**Dnajc5, DnaJ homolog subfamily C member 5, Rattus norvegicus**

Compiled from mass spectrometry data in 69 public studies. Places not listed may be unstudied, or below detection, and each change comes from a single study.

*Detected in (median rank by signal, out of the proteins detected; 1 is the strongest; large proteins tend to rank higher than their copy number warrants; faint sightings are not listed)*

- cerebral cortex [#260 of 3900 (1 study)]
- retina [#190 of 690 (1 study)]
- brain [#420 of 3200 (9 studies, middle half 340 to 470)]
- spinal cord [#620 of 5500 (4 studies, 390 to 840)]
- cultured neuronal cells [#780 of 6300 (1 study)]
- hippocampus [#630 of 4000 (11 studies, middle half 310 to 850)]
- neocortex [#640 of 3300 (1 study)]
- medial amygdala [#850 of 4500 (1 study)]
- nucleus accumbens [#1000 of 5900 (2 studies, 940 to 1100)]
- lateral septum [#810 of 3800 (1 study)]
- frontal cortex [#1100 of 5800 (2 studies, 580 to 1500)]
- spinal dorsal horn [#620 of 1700 (1 study)]
- cortical neurons [#950 of 3300 (2 studies, 550 to 1300)]
- neurointermediate lobe of pituitary [#1700 of 7400 (2 studies, 1600 to 1700)]
- medial prefrontal cortex [#1300 of 4500 (1 study)]
- blood [#730 of 1400 (1 study)]
- glomerulus [#1600 of 6200 (1 study)]
- kidney tubules [#1700 of 5900 (1 study)]
- NR8383 cells [#1700 of 6000 (1 study)]
- cochlea [#1100 of 2000 (1 study)]
- lung [#1900 of 6400 (2 studies, 1600 to 2300)]
- urine [#1100 of 1900 (1 study)]
- kidney [#2400 of 7300 (3 studies, 1700 to 3100)]
- astrocytes [#1900 of 3700 (1 study)]
- submandibular gland [#2300 of 4700 (1 study)]
- PC12 cells [#2000 of 3600 (1 study)]
- spleen [#1800 of 2600 (1 study)]
- heart [#2800 of 6400 (3 studies, 1000 to 4400)]
- cardiomyocytes [#2400 of 4700 (2 studies, 1700 to 3100)]
- bone marrow mesenchymal stromal cells [#3100 of 7300 (1 study)]
- left atrium [#2700 of 5600 (1 study)]
- right ventricle [#2700 of 5300 (1 study)]
- right atrium [#2900 of 5700 (1 study)]
- R28 cells [#2500 of 4200 (1 study)]
- INS-1E cells [#3900 of 10000 (1 study)]
- oligodendrocyte precursor cells [#2300 of 3400 (1 study)]
- left ventricle [#3000 of 5400 (1 study)]
- atrial cardiomyocytes [#2700 of 4400 (1 study)]
- INS-1 cells [#2900 of 4600 (1 study)]
- liver [#2800 of 4100 (3 studies, 1400 to 3800)]
- cerebellum molecular layer [#3200 of 5100 (1 study)]
- primitive heart tube [#4200 of 7100 (1 study)]
- heart primordium [#4600 of 7200 (1 study)]

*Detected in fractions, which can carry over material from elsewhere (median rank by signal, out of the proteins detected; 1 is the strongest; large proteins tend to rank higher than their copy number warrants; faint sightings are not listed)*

- brain, synaptic vesicles [#30 of 2300 (2 studies, 4 to 57)]
- striatum, membranes [#140 of 2400 (1 study)]
- prefrontal cortex, synaptosomes [#290 of 1800 (1 study)]
- cultured neurons, membranes [#540 of 2300 (1 study)]
- frontal cortex, synaptosomes [#1100 of 6700 (1 study)]
- L6 myoblasts, membranes [#1100 of 6200 (1 study)]

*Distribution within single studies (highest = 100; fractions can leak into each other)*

- brain 100, lung 7, kidney 7, spleen 5, down to liver 2
- fractions of INS-1E cells: membranes 100, whole 69, nucleus 12, cytoplasm 12

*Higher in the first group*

- angiotumoroid (tumor cells plus microvascular fragments) vs tumor cell spheroid [angiotumoroids of primary rat breast tumor cells co-cultured with adipose-derived microvascular fragments in low-attachment culture vs spheroids of primary rat breast tumor cells grown in low-attachment culture]: 1.7× (n=4)
- 7-day myotubes vs undifferentiated myoblasts [membrane-enriched fraction of rat L6 myoblast cell line differentiated into myotubes]: 1.4× (n=3)
- Torin1 vs untreated, wild type [rat RCS chondrosarcoma cells]: 1.7× (n=4)
- Torin1 vs untreated, Tex264 knockout [rat RCS chondrosarcoma cells]: 1.6× (n=4)

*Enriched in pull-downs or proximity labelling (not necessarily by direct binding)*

- WT CSP-miniTurbo pull-down vs miniTurbo alone, both with biotin [streptavidin pull-downs of biotinylated proteins from rat PC12 cells stably expressing miniTurbo constructs]: quantified only in WT CSP (n=3)
- L115R CSP-miniTurbo pull-down vs miniTurbo alone, both with biotin [streptavidin pull-downs of biotinylated proteins from rat PC12 cells stably expressing miniTurbo constructs]: quantified only in L115R CSP (n=2)

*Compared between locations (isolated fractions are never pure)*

- synaptic vesicle fraction vs synaptosome fraction [Rattus norvegicus brain]: 16× higher (n=3)
- brain vs liver [Rattus norvegicus]: quantified only in brain (n=3)
- cytoplasm vs total lysate [Rattus norvegicus INS-1E cells]: 7.7× lower (n=3)
- nucleus vs total lysate [Rattus norvegicus INS-1E cells]: 5.9× lower (n=3)
- liver vs brain [Rattus norvegicus]: 51× lower (n=8, technical repeats)